Lipids in colonic mucosa of ex-germ-free C57BL/6J mice colonized at weaning

Mice born germ-free were removed from isolators at weaning and exposed to used bedding from conventional mice to acquire a microbiota. Colonic mucosal scrapings from unstressed adult males were profiled by untargeted reversed-phase LC-MS in positive ion mode for later-eluting lipids.

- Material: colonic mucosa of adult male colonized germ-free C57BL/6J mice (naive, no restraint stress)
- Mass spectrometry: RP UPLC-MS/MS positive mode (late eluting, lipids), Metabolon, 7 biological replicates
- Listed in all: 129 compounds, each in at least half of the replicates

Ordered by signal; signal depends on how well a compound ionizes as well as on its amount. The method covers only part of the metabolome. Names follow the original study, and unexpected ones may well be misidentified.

rank	molecule	found_in
1	LPC 16:0	7/7
2	LPC 18:0	7/7
3	PC 16:0/18:1	7/7
4	PC 16:0/18:2	7/7
5	LPC 18:1	7/7
6	PC 16:0/20:4	7/7
7	LPE 18:0	7/7
8	PC 18:0/18:2 (tentative)	7/7
9	PC 16:0/16:1 (tentative)	7/7
10	PC 16:0/20:3 (tentative)	7/7
11	SM 34:1;O2	7/7
12	LPE P-16:0 (tentative)	7/7
13	LPE 18:1	7/7
14	PC 18:1/18:2 (tentative)	7/7
15	PC 18:0/20:4	7/7
16	LPE P-18:1 (tentative)	7/7
17	PC 18:0/18:1	7/7
18	LPE 16:0	7/7
19	PC 18:2/18:2	7/7
20	PE P-16:0/18:1 (tentative)	7/7
21	PE P-16:0/20:4 (tentative)	7/7
22	Cer 18:1;O2/16:0	7/7
23	LPC 16:1 (tentative)	7/7
24	PC 18:1_18:1	7/7
25	LPC 18:2	7/7
26	LPC P-16:0 (tentative)	7/7
27	PC P-16:0/18:1 (tentative)	7/7
28	PS 18:0_18:1	7/7
29	PC P-16:0/20:4 (tentative)	7/7
30	PE P-18:1/18:1 (tentative)	7/7
31	LPE P-18:0 (tentative)	7/7
32	PC 14:0/16:0	7/7
33	PC 16:0/22:6	7/7
34	PC 16:0/16:0	7/7
35	Cholesterol	7/7
36	PC P-16:0/18:2 (tentative)	7/7
37	PE P-18:0/20:4 (tentative)	7/7
38	PE 18:0/20:4	7/7
39	PC 18:2/20:4 (tentative)	7/7
40	PE 18:0/18:1	7/7
41	SM 18:0;O2/16:0 (tentative)	7/7
42	PE P-16:0/18:2 (tentative)	7/7
43	PE P-18:0/18:1	7/7
44	PC P-16:0/16:1 (tentative)	7/7
45	PS 18:0_18:2	7/7
46	LPE 18:2 (tentative)	7/7
47	PE 18:1_18:1	7/7
48	PE 16:0/18:1	7/7
49	PE 18:0/18:2 (tentative)	7/7
50	alpha-Tocopherol	7/7
51	PC 14:0/20:4 (tentative)	7/7
52	PE 18:1/20:4 (tentative)	7/7
53	PI 18:0/20:4	7/7
54	PC 18:1/22:6 (tentative)	7/7
55	PC P-16:0/16:0 (tentative)	7/7
56	Cer 18:0;O2/16:0	7/7
57	PE 18:1/18:2 (tentative)	7/7
58	PC 18:0/22:6	7/7
59	PE 16:0/20:4 (tentative)	7/7
60	PC 16:0/18:0	7/7
61	CAR 18:0	7/7
62	SM 18:1;O2/16:0;O (tentative)	7/7
63	PG 16:0_18:1	7/7
64	LPC 24:0	7/7
65	CAR 16:0	7/7
66	SM 33:1;O2 (tentative)	7/7
67	PS 18:0/20:4	7/7
68	PS 16:0_18:1	7/7
69	PI 16:0/20:4 (tentative)	7/7
70	SM 32:1;O2 (tentative)	7/7
71	SM 34:2;O2 (tentative)	7/7
72	Cer 18:0;O3/16:0	7/7
73	LPC 20:4 (tentative)	7/7
74	Cer 18:2;O2/16:0 (tentative)	7/7
75	PE 16:0/22:6 (tentative)	7/7
76	PI 16:0/18:1 (tentative)	7/7
77	SM 18:1;O2/18:0	7/7
78	PC 16:1/18:3 (tentative)	7/7
79	CAR 20:0 (tentative)	7/7
80	Cer 17:1;O2/16:0 (tentative)	7/7
81	Oleoyl ethanolamide	7/7
82	Cer 18:1;O2/16:0;OH	7/7
83	CAR 18:1	7/7
84	PC 18:2/18:3 (tentative)	7/7
85	PE 18:0/22:6 (tentative)	7/7
86	SM 35:1;O2	7/7
87	PE 18:1/22:6 (tentative)	7/7
88	Cer 18:1;O2/14:0 or Cer 16:1;O2/16:0 (tentative)	7/7
89	Sphingosine	7/7
90	PE 18:2/20:4 (tentative)	7/7
91	LPC 18:3 (tentative)	7/7
92	Cholest-4-en-3-one	7/7
93	LPE 20:4 (tentative)	7/7
94	CAR 16:0;OH	7/7
95	Phytosphingosine	7/7
96	Sphinganine	7/7
97	CAR 14:0	7/7
98	SM 38:1;O2 (tentative)	7/7
99	Desmosterol	7/7
100	CAR 17:0 (tentative)	7/7
101	Cer 20:1;O2/20:0 (tentative)	7/7
102	SM 42:2;O2 (tentative)	7/7
103	CAR 18:2 (tentative)	6/7
104	CAR 22:1 (tentative)	7/7
105	CAR 18:1;OH	7/7
106	SM 36:0;O2 (tentative)	7/7
107	Cer 18:1;O2/18:0 (tentative)	7/7
108	Cer 18:1;O2/17:0 (tentative)	7/7
109	Palmitoylcholine	7/7
110	Oleoylcholine	7/7
111	DG 18:2_18:2 (tentative)	7/7
112	CAR 22:0 (tentative)	6/7
113	HexCer 18:1;O2/16:0	5/7
114	CAR 20:3 (tentative)	5/7
115	CAR 10:0;OH	7/7
116	CAR 20:4	7/7
117	Retinol	7/7
118	Cer t18:0/18:0 (tentative)	7/7
119	PE 16:0/16:0 (tentative)	7/7
120	CAR 16:1 (tentative)	6/7
121	SM 42:3;O2 (tentative)	7/7
122	SM 18:0;O2/14:0 (tentative)	7/7
123	Bilirubin	5/7
124	SM 18:1;O2/22:0 (tentative)	7/7
125	CAR 24:0 (tentative)	7/7
126	Linoleoylcholine (tentative)	6/7
127	Heme	6/7
128	N-Oleoyl alanine	4/7
129	3-Ketosphinganine	5/7

The list is led by lysophosphatidylcholines and palmitoyl-containing phosphatidylcholines, with sphingomyelin 34:1 and ethanolamine plasmalogens also prominent. Cholesterol and alpha-tocopherol appear at modest levels.